Title: Chlorocebus sabaeus Vacuolar protein sorting 25 homolog (VPS25) [A0A0D9S1H2]

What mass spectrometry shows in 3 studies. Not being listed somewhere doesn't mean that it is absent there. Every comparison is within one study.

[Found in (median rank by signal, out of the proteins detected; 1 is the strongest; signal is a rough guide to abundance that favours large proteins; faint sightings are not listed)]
COS-7 cells | no. 2300 of 7900 (1 study)
Vero E6 cells (Chlorocebus sabaeus with Severe acute respiratory syndrome coronavirus 2) | no. 2600 of 5300 (2 studies, 1500 to 3600)
Vero E6 cells | no. 3500 of 6100 (1 study)